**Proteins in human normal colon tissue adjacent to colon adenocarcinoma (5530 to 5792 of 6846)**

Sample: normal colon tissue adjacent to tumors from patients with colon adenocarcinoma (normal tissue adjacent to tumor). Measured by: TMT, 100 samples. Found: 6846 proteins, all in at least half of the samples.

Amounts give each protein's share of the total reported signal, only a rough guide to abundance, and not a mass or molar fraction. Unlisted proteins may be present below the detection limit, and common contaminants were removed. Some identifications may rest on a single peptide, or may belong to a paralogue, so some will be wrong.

Phospholipase A2 (PLA2G1B): 6.7 ppm, detected in 82 of 100; Protein CMSS1 (CMSS1): 6.7 ppm, detected in 96 of 100; Integrin beta-3 (ITGB3): 6.6 ppm, detected in 93 of 100; Tyrosine-protein phosphatase non-receptor type 2 (PTPN2): 6.6 ppm, detected in 95 of 100; Transcription factor SOX-9 (SOX9): 6.6 ppm, detected in 91 of 100; Putative E3 ubiquitin-protein ligase UBR7 (UBR7): 6.6 ppm; Zinc finger FYVE domain-containing protein 26 (ZFYVE26): 6.6 ppm, detected in 58 of 100; RasGAP-activating-like protein 1 (RASAL1): 6.6 ppm, detected in 96 of 100; Very large A-kinase anchor protein (CRYBG3): 6.6 ppm, detected in 88 of 100; LisH domain-containing protein ARMC9 (ARMC9): 6.6 ppm, detected in 76 of 100; HEAT repeat-containing protein 5A (HEATR5A): 6.6 ppm, detected in 82 of 100; Phosphatidylinositol-3,5-bisphosphate 3-phosphatase MTMR14 (MTMR14): 6.6 ppm.
Homeobox protein CDX-1 (CDX1): 6.6 ppm, detected in 90 of 100; Vacuolar protein sorting-associated protein 37C (VPS37C): 6.6 ppm, detected in 76 of 100; N-alpha-acetyltransferase 16, NatA auxiliary subunit (NAA16): 6.6 ppm, detected in 90 of 100; D-aminoacyl-tRNA deacylase 1 (DTD1): 6.5 ppm, detected in 83 of 100; Immunoglobulin lambda variable 1-40 (IGLV1-40): 6.5 ppm, detected in 63 of 100; E3 ubiquitin-protein ligase MIB1 (MIB1): 6.5 ppm, detected in 75 of 100; 3'-5' exoribonuclease HELZ2 (HELZ2): 6.5 ppm, detected in 84 of 100; Cytosolic iron-sulfur assembly component 3 (CIAO3): 6.5 ppm, detected in 88 of 100; Tyrosine-protein kinase ABL1 (ABL1): 6.5 ppm, detected in 98 of 100; DNA-directed RNA polymerase, mitochondrial (POLRMT): 6.5 ppm, detected in 93 of 100; Tripartite motif-containing protein 14 (TRIM14): 6.5 ppm; NFATC2-interacting protein (NFATC2IP): 6.5 ppm.
Ras-related protein Rab-24 (RAB24): 6.5 ppm, detected in 97 of 100; Tudor and KH domain-containing protein (TDRKH): 6.5 ppm, detected in 77 of 100; AT-rich interactive domain-containing protein 3A (ARID3A): 6.5 ppm, detected in 88 of 100; Rho guanine nucleotide exchange factor 10 (ARHGEF10): 6.5 ppm, detected in 61 of 100; Src kinase-associated phosphoprotein 2 (SKAP2): 6.5 ppm, detected in 91 of 100; ENSG00000173531: 6.5 ppm, detected in 81 of 100; AN1-type zinc finger protein 2B (ZFAND2B): 6.5 ppm, detected in 90 of 100; SOSS complex subunit C (INIP): 6.5 ppm, detected in 72 of 100; FAD-linked sulfhydryl oxidase ALR (GFER): 6.4 ppm, detected in 92 of 100; Chromobox protein homolog 8 (CBX8): 6.4 ppm, detected in 86 of 100; Isoaspartyl peptidase/L-asparaginase (ASRGL1): 6.4 ppm, detected in 89 of 100; Transcription initiation factor IIE subunit beta (GTF2E2): 6.4 ppm, detected in 88 of 100.
Ribosomal oxygenase 1 (RIOX1): 6.4 ppm, detected in 82 of 100; Translation initiation factor eIF2 assembly protein (CDC123): 6.4 ppm, detected in 95 of 100; Proteasome activator complex subunit 4 (PSME4): 6.4 ppm; CMP-sialic acid transporter (SLC35A1): 6.4 ppm, detected in 82 of 100; Neurobeachin (NBEA): 6.4 ppm, detected in 63 of 100; Diphosphoinositol polyphosphate phosphohydrolase 1 (NUDT3): 6.4 ppm, detected in 85 of 100; Ras-related protein Rab-33B (RAB33B): 6.4 ppm, detected in 81 of 100; WW domain-containing adapter protein with coiled-coil (WAC): 6.4 ppm, detected in 87 of 100; Ashwin (C2orf49): 6.4 ppm, detected in 86 of 100; A-kinase anchor protein 17A (AKAP17A): 6.4 ppm, detected in 93 of 100; Collagen triple helix repeat-containing protein 1 (CTHRC1): 6.4 ppm, detected in 95 of 100; Biogenesis of lysosome-related organelles complex 1 subunit 6 (BLOC1S6): 6.4 ppm, detected in 88 of 100.
Pachytene checkpoint protein 2 homolog (TRIP13): 6.4 ppm, detected in 87 of 100; GRIP and coiled-coil domain-containing protein 1 (GCC1): 6.4 ppm, detected in 93 of 100; Cytochrome P450 7B1 (CYP7B1): 6.4 ppm, detected in 94 of 100; Protein misato homolog 1 (MSTO1): 6.3 ppm, detected in 87 of 100; Large ribosomal subunit protein bL35m (MRPL35): 6.3 ppm, detected in 83 of 100; Histone deacetylase complex subunit SAP30L (SAP30L): 6.3 ppm, detected in 93 of 100; Integrin alpha-11 (ITGA11): 6.3 ppm, detected in 85 of 100; Galactosylgalactosylxylosylprotein 3-beta-glucuronosyltransferase 3 (B3GAT3): 6.3 ppm, detected in 86 of 100; Tyrosine-protein phosphatase non-receptor type 9 (PTPN9): 6.3 ppm, detected in 89 of 100; DNA-directed RNA polymerase III subunit RPC6 (POLR3F): 6.3 ppm, detected in 76 of 100; Tyrosine-protein kinase transmembrane receptor ROR2 (ROR2): 6.3 ppm, detected in 83 of 100; Mitochondrial thiamine pyrophosphate carrier (SLC25A19): 6.3 ppm, detected in 94 of 100.
Protein canopy homolog 2 (CNPY2): 6.3 ppm, detected in 77 of 100; Small integral membrane protein 15 (SMIM15): 6.2 ppm, detected in 68 of 100; Interferon regulatory factor 2 (IRF2): 6.2 ppm, detected in 78 of 100; AT-rich interactive domain-containing protein 1B (ARID1B): 6.2 ppm, detected in 95 of 100; Xanthine dehydrogenase/oxidase (XDH): 6.2 ppm, detected in 88 of 100; 28S rRNA (uridine-N(3))-methyltransferase (SPOUT1): 6.2 ppm, detected in 90 of 100; ENSG00000173064: 6.2 ppm, detected in 90 of 100; Bifunctional arginine demethylase and lysyl-hydroxylase JMJD6 (JMJD6): 6.2 ppm, detected in 88 of 100; Tetraspanin-2 (TSPAN2): 6.2 ppm, detected in 81 of 100; ATP-dependent RNA helicase DDX19B (DDX19B): 6.2 ppm; Major facilitator superfamily domain-containing protein 6 (MFSD6): 6.2 ppm, detected in 87 of 100; TBC1 domain family member 8B (TBC1D8B): 6.2 ppm, detected in 88 of 100.
Mitochondrial assembly of ribosomal large subunit protein 1 (MALSU1): 6.2 ppm, detected in 83 of 100; H(+)/Cl(-) exchange transporter 7 (CLCN7): 6.2 ppm, detected in 89 of 100; Pre-mRNA cleavage complex 2 protein Pcf11 (PCF11): 6.2 ppm, detected in 84 of 100; Rho family-interacting cell polarization regulator 1 (RIPOR1): 6.2 ppm, detected in 98 of 100; GTPase NRas (NRAS): 6.2 ppm, detected in 87 of 100; Beta-1,4 N-acetylgalactosaminyltransferase 2 (B4GALNT2): 6.2 ppm, detected in 70 of 100; H(+)/Cl(-) exchange transporter 3 (CLCN3): 6.2 ppm, detected in 86 of 100; Fasciculation and elongation protein zeta-2 (FEZ2): 6.2 ppm, detected in 94 of 100; Selenoprotein K (SELENOK): 6.2 ppm, detected in 88 of 100; Large neutral amino acids transporter small subunit 4 (SLC43A2): 6.1 ppm, detected in 93 of 100; Diacylglycerol lipase-beta (DAGLB): 6.1 ppm, detected in 93 of 100; Histone-lysine N-methyltransferase 2B (KMT2B): 6.1 ppm, detected in 55 of 100.
Cyclin-dependent kinase 11B (CDK11B): 6.1 ppm, detected in 89 of 100; Protein phosphatase 1 regulatory subunit 14B (PPP1R14B): 6.1 ppm; ADP-ribosylation factor-like protein 15 (ARL15): 6.1 ppm, detected in 97 of 100; Purkinje cell protein 4-like protein 1 (PCP4L1): 6.1 ppm, detected in 68 of 100; Xylulose kinase (XYLB): 6.1 ppm, detected in 81 of 100; Retinal rod rhodopsin-sensitive cGMP 3',5'-cyclic phosphodiesterase subunit delta (PDE6D): 6.1 ppm, detected in 87 of 100; BolA-like protein 3 (BOLA3): 6 ppm, detected in 77 of 100; Tectonin beta-propeller repeat-containing protein 1 (TECPR1): 6 ppm, detected in 87 of 100; Histone acetyltransferase KAT8 (KAT8): 6 ppm, detected in 88 of 100; SURP and G-patch domain-containing protein 1 (SUGP1): 6 ppm; Chromodomain-helicase-DNA-binding protein 2 (CHD2): 6 ppm, detected in 93 of 100; Sterile alpha motif domain-containing protein 9-like (SAMD9L): 6 ppm, detected in 76 of 100.
Microtubule nucleation factor SSNA1 (SSNA1): 6 ppm; Uncharacterized protein C1orf50 (C1orf50): 6 ppm; mRNA decay activator protein ZFP36L1 (ZFP36L1): 6 ppm; ENSG00000255529: 6 ppm, detected in 68 of 100; Histone deacetylase 4 (HDAC4): 6 ppm, detected in 78 of 100; Mesoderm-specific transcript homolog protein (MEST): 6 ppm, detected in 98 of 100; Phosducin-like protein (PDCL): 6 ppm, detected in 93 of 100; Eukaryotic translation initiation factor 1b (EIF1B): 5.9 ppm, detected in 93 of 100; Mitochondrial ubiquitin ligase activator of NFKB 1 (MUL1): 5.9 ppm, detected in 77 of 100; Inositol-trisphosphate 3-kinase B (ITPKB): 5.9 ppm, detected in 78 of 100; Phosphatidylserine synthase 2 (PTDSS2): 5.9 ppm, detected in 94 of 100; Oxysterol-binding protein-related protein 11 (OSBPL11): 5.9 ppm.
Calcium-dependent secretion activator 1 (CADPS): 5.9 ppm, detected in 89 of 100; F-box only protein 6 (FBXO6): 5.9 ppm, detected in 90 of 100; Phospholipid-transporting ATPase IF (ATP11B): 5.9 ppm; Polyphosphoinositide phosphatase (FIG4): 5.9 ppm, detected in 82 of 100; Tartrate-resistant acid phosphatase type 5 (ACP5): 5.9 ppm, detected in 77 of 100; BCAS3 microtubule associated cell migration factor (BCAS3): 5.9 ppm, detected in 85 of 100; TRAF3-interacting JNK-activating modulator (TRAF3IP3): 5.9 ppm, detected in 60 of 100; Hamartin (TSC1): 5.9 ppm, detected in 80 of 100; Origin recognition complex subunit 5 (ORC5): 5.9 ppm; Mediator of RNA polymerase II transcription subunit 18 (MED18): 5.9 ppm, detected in 90 of 100; Ubiquitin carboxyl-terminal hydrolase 19 (USP19): 5.9 ppm, detected in 97 of 100; Cadherin-19 (CDH19): 5.9 ppm, detected in 90 of 100.
Histone-lysine N-methyltransferase SMYD3 (SMYD3): 5.8 ppm, detected in 90 of 100; NK-tumor recognition protein (NKTR): 5.8 ppm, detected in 81 of 100; Laforin (EPM2A): 5.8 ppm, detected in 88 of 100; Metalloreductase STEAP3 (STEAP3): 5.8 ppm, detected in 79 of 100; ENSG00000175164: 5.8 ppm, detected in 73 of 100; Large ribosomal subunit protein mL63 (MRPL57): 5.8 ppm, detected in 67 of 100; Bromodomain-containing protein 7 (BRD7): 5.8 ppm, detected in 94 of 100; A-kinase anchor protein 5 (AKAP5): 5.8 ppm, detected in 88 of 100; Nonsense-mediated mRNA decay factor SMG9 (SMG9): 5.8 ppm; Platelet factor 4 (PF4): 5.8 ppm, detected in 75 of 100; Lysine-specific demethylase PHF2 (PHF2): 5.8 ppm, detected in 81 of 100; Zinc finger protein 24 (ZNF24): 5.8 ppm, detected in 96 of 100.
DNA polymerase delta subunit 3 (POLD3): 5.8 ppm, detected in 89 of 100; mRNA export factor GLE1 (GLE1): 5.8 ppm, detected in 82 of 100; Uncharacterized protein C3orf38 (C3orf38): 5.8 ppm; BLOC-1-related complex subunit 6 (BORCS6): 5.8 ppm, detected in 83 of 100; Nonsense-mediated mRNA decay factor SMG8 (SMG8): 5.8 ppm, detected in 89 of 100; Glutathione peroxidase 7 (GPX7): 5.8 ppm, detected in 84 of 100; ATPase MORC2 (MORC2): 5.8 ppm, detected in 95 of 100; Filamin-A-interacting protein 1 (FILIP1): 5.8 ppm, detected in 93 of 100; Microtubule-associated protein 1 light chain 3 alpha (MAP1LC3A): 5.7 ppm, detected in 81 of 100; Anaphase-promoting complex subunit 4 (ANAPC4): 5.7 ppm; CREB-regulated transcription coactivator 3 (CRTC3): 5.7 ppm, detected in 88 of 100; Msx2-interacting protein (SPEN): 5.7 ppm, detected in 89 of 100.
Serum response factor-binding protein 1 (SRFBP1): 5.7 ppm, detected in 87 of 100; E3 ubiquitin-protein ligase UHRF2 (UHRF2): 5.7 ppm, detected in 95 of 100; Peroxisomal acyl-coenzyme A oxidase 2 (ACOX2): 5.7 ppm, detected in 86 of 100; MAP/microtubule affinity-regulating kinase 3 (MARK3): 5.7 ppm, detected in 85 of 100; Beta-1,3-galactosyltransferase 5 (B3GALT5): 5.7 ppm, detected in 77 of 100; Protein FAM210B, mitochondrial (FAM210B): 5.7 ppm, detected in 77 of 100; Nucleolar MIF4G domain-containing protein 1 (NOM1): 5.7 ppm; Serine/threonine-protein kinase VRK2 (VRK2): 5.7 ppm, detected in 95 of 100; Sarcoplasmic/endoplasmic reticulum calcium ATPase regulator ARLN (ARLN): 5.7 ppm, detected in 84 of 100; Anoctamin-1 (ANO1): 5.7 ppm, detected in 78 of 100; Serine protease HTRA3 (HTRA3): 5.6 ppm, detected in 94 of 100; E3 ubiquitin-protein ligase RNF181 (RNF181): 5.6 ppm, detected in 92 of 100.
Probable ribosome biogenesis protein RLP24 (RSL24D1): 5.6 ppm, detected in 88 of 100; Capping protein-inhibiting regulator of actin dynamics (CRACD): 5.6 ppm, detected in 89 of 100; Neuroguidin (NGDN): 5.6 ppm, detected in 95 of 100; Ethanolamine kinase 1 (ETNK1): 5.6 ppm, detected in 95 of 100; Uncharacterized protein C2orf72 (C2orf72): 5.6 ppm, detected in 74 of 100; Zinc finger and BTB domain-containing protein 7B (ZBTB7B): 5.6 ppm, detected in 71 of 100; Probable ATP-dependent RNA helicase DHX37 (DHX37): 5.6 ppm, detected in 85 of 100; Type 1 phosphatidylinositol 4,5-bisphosphate 4-phosphatase (PIP4P1): 5.6 ppm, detected in 78 of 100; Mitogen-activated protein kinase kinase kinase kinase 5 (MAP4K5): 5.6 ppm, detected in 71 of 100; E3 ubiquitin-protein ligase RNF144A (RNF144A): 5.6 ppm, detected in 99 of 100; Inactive hydroxysteroid dehydrogenase-like protein 1 (HSDL1): 5.6 ppm, detected in 89 of 100; Rho GTPase-activating protein 9 (ARHGAP9): 5.6 ppm.
Solute carrier family 52, riboflavin transporter, member 2 (SLC52A2): 5.6 ppm; Neurocalcin-delta (NCALD): 5.6 ppm, detected in 95 of 100; 2-(3-amino-3-carboxypropyl)histidine synthase subunit 2 (DPH2): 5.6 ppm, detected in 88 of 100; Kalirin (KALRN): 5.6 ppm, detected in 94 of 100; Mitogen-activated protein kinase kinase kinase kinase 3 (MAP4K3): 5.6 ppm, detected in 82 of 100; Galanin peptides (GAL): 5.6 ppm, detected in 70 of 100; Endonuclease/exonuclease/phosphatase family domain-containing protein 1 (EEPD1): 5.5 ppm, detected in 91 of 100; Anaphase-promoting complex subunit 5 (ANAPC5): 5.5 ppm, detected in 88 of 100; Menin (MEN1): 5.5 ppm, detected in 85 of 100; Centromere protein C (CENPC): 5.5 ppm, detected in 77 of 100; Target of EGR1 protein 1 (TOE1): 5.5 ppm, detected in 88 of 100; High mobility group protein HMGI-C (HMGA2): 5.5 ppm, detected in 87 of 100.
ETS-related transcription factor Elf-3 (ELF3): 5.5 ppm, detected in 76 of 100; Ubiquitin carboxyl-terminal hydrolase MINDY-1 (MINDY1): 5.5 ppm, detected in 91 of 100; Peroxisomal membrane protein PEX16 (PEX16): 5.5 ppm, detected in 73 of 100; tRNA (guanine-N(7)-)-methyltransferase non-catalytic subunit WDR4 (WDR4): 5.5 ppm, detected in 83 of 100; Ribosome assembly protein METTL17, mitochondrial (METTL17): 5.5 ppm, detected in 84 of 100; Protein LLP homolog (LLPH): 5.5 ppm, detected in 82 of 100; Ferry endosomal RAB5 effector complex subunit 3 (FERRY3): 5.5 ppm, detected in 66 of 100; Glycosaminoglycan xylosylkinase (FAM20B): 5.5 ppm; RNA exonuclease 4 (REXO4): 5.5 ppm, detected in 87 of 100; ATP-binding cassette sub-family B member 6 (ABCB6): 5.5 ppm, detected in 95 of 100; Intermediate conductance calcium-activated potassium channel protein 4 (KCNN4): 5.5 ppm, detected in 88 of 100; E3 ubiquitin-protein ligase ZNRF2 (ZNRF2): 5.5 ppm, detected in 72 of 100.
Nesprin-3 (SYNE3): 5.5 ppm, detected in 92 of 100; Double-stranded RNA-binding protein Staufen homolog 2 (STAU2): 5.4 ppm, detected in 86 of 100; Mitochondrial glutathione transporter SLC25A40 (SLC25A40): 5.4 ppm; Protein capicua homolog (CIC): 5.4 ppm, detected in 83 of 100; Arf-GAP with SH3 domain, ANK repeat and PH domain-containing protein 1 (ASAP1): 5.4 ppm, detected in 87 of 100; Transducin-like enhancer protein 3 (TLE3): 5.4 ppm, detected in 93 of 100; Cyclic GMP-AMP phosphodiesterase SMPDL3A (SMPDL3A): 5.4 ppm, detected in 71 of 100; NAD(+) hydrolase SARM1 (SARM1): 5.4 ppm, detected in 98 of 100; Actin-related protein 5 (ACTR5): 5.4 ppm, detected in 77 of 100; Transmembrane protein 223 (TMEM223): 5.4 ppm, detected in 82 of 100; Phospholipid phosphatase 2 (PLPP2): 5.4 ppm, detected in 73 of 100; 12S rRNA N(4)-cytidine methyltransferase METTL15 (METTL15): 5.4 ppm, detected in 86 of 100.
Derlin-3 (DERL3): 5.4 ppm, detected in 91 of 100; PRKCA-binding protein (PICK1): 5.4 ppm, detected in 84 of 100; Transmembrane ascorbate-dependent reductase CYB561 (CYB561): 5.4 ppm, detected in 70 of 100; Zinc finger CCCH domain-containing protein 7B (ZC3H7B): 5.4 ppm; RNA ligase 1 (RLIG1): 5.3 ppm, detected in 76 of 100; Rac GTPase-activating protein 1 (RACGAP1): 5.3 ppm, detected in 83 of 100; CREB-binding protein (CREBBP): 5.3 ppm, detected in 77 of 100; Transmembrane protease serine 4 (TMPRSS4): 5.3 ppm, detected in 94 of 100; Ferredoxin-2, mitochondrial (FDX2): 5.3 ppm; ATP-dependent DNA helicase DDX31 (DDX31): 5.3 ppm, detected in 84 of 100; Serine incorporator 5 (SERINC5): 5.3 ppm, detected in 75 of 100; Pleckstrin homology-like domain family A member 3 (PHLDA3): 5.3 ppm, detected in 74 of 100.
Golgi reassembly-stacking protein 1 (GORASP1): 5.3 ppm, detected in 85 of 100; Zinc finger protein with KRAB and SCAN domains 1 (ZKSCAN1): 5.3 ppm; CKLF-like MARVEL transmembrane domain-containing protein 6 (CMTM6): 5.3 ppm, detected in 65 of 100; Protein S100-A1 (S100A1): 5.3 ppm, detected in 83 of 100; Ubiquitin-conjugating enzyme E2 R1 (CDC34): 5.3 ppm; Immunoglobulin kappa variable 1-5 (IGKV1-5): 5.3 ppm, detected in 73 of 100; Ubiquitin-like protein 7 (UBL7): 5.3 ppm, detected in 89 of 100; Girdin (CCDC88A): 5.3 ppm, detected in 85 of 100; ATPase family AAA domain-containing protein 2 (ATAD2): 5.3 ppm, detected in 79 of 100; Eukaryotic translation initiation factor 4E transporter (EIF4ENIF1): 5.3 ppm, detected in 78 of 100; ER degradation-enhancing alpha-mannosidase-like protein 3 (EDEM3): 5.3 ppm, detected in 88 of 100; Copper homeostasis protein cutC homolog (CUTC): 5.2 ppm, detected in 93 of 100.
ATP-dependent RNA helicase DDX55 (DDX55): 5.2 ppm, detected in 74 of 100; Splicing factor, suppressor of white-apricot homolog (SFSWAP): 5.2 ppm, detected in 93 of 100; THAP domain-containing protein 11 (THAP11): 5.2 ppm; NEDD8-conjugating enzyme UBE2F (UBE2F): 5.2 ppm, detected in 88 of 100; ENSG00000167608: 5.2 ppm, detected in 84 of 100; Sulfiredoxin-1 (SRXN1): 5.2 ppm, detected in 97 of 100; Hyccin (HYCC1): 5.2 ppm; Bcl-2-related ovarian killer protein (BOK): 5.2 ppm, detected in 85 of 100; Ribonuclease P protein subunit p25 (RPP25): 5.2 ppm; Chromatin accessibility complex protein 1 (CHRAC1): 5.2 ppm, detected in 86 of 100; Disco-interacting protein 2 homolog A (DIP2A): 5.2 ppm, detected in 93 of 100; Anion exchange protein 2 (SLC4A2): 5.2 ppm, detected in 66 of 100.
Aggrecan core protein (ACAN): 5.2 ppm, detected in 83 of 100; RNA demethylase ALKBH5 (ALKBH5): 5.2 ppm, detected in 76 of 100; Ly6/PLAUR domain-containing protein 8 (LYPD8): 5.1 ppm, detected in 54 of 100; Glycosyltransferase 8 domain-containing protein 1 (GLT8D1): 5.1 ppm; Eukaryotic translation initiation factor 4E-binding protein 2 (EIF4EBP2): 5.1 ppm, detected in 81 of 100; Glucocorticoid modulatory element-binding protein 2 (GMEB2): 5.1 ppm, detected in 87 of 100; 1-phosphatidylinositol 4,5-bisphosphate phosphodiesterase beta-1 (PLCB1): 5.1 ppm, detected in 94 of 100; mRNA-decapping enzyme 1B (DCP1B): 5.1 ppm, detected in 96 of 100; Guanine nucleotide exchange factor MSS4 (RABIF): 5.1 ppm, detected in 83 of 100; Epidermal growth factor-like protein 7 (EGFL7): 5.1 ppm, detected in 76 of 100; Apolipoprotein F (APOF): 5.1 ppm, detected in 78 of 100; Secretogranin-1 (CHGB): 5.1 ppm, detected in 71 of 100.
Protein FMC1 homolog (FMC1): 5.1 ppm, detected in 63 of 100; Small ribosomal subunit protein mS38 (AURKAIP1): 5.1 ppm, detected in 74 of 100; Cip1-interacting zinc finger protein (CIZ1): 5.1 ppm, detected in 90 of 100; Protein MTSS 2 (MTSS2): 5.1 ppm, detected in 90 of 100; ProSAAS (PCSK1N): 5.1 ppm, detected in 76 of 100; Lon protease homolog 2, peroxisomal (LONP2): 5.1 ppm, detected in 97 of 100; Multiple myeloma tumor-associated protein 2 (MMTAG2): 5.1 ppm, detected in 95 of 100; Eukaryotic peptide chain release factor GTP-binding subunit ERF3B (GSPT2): 5.1 ppm, detected in 83 of 100; Hematopoietic prostaglandin D synthase (HPGDS): 5.1 ppm, detected in 86 of 100; Integrator complex subunit 9 (INTS9): 5 ppm, detected in 91 of 100; Out at first protein homolog (OAF): 5 ppm, detected in 84 of 100.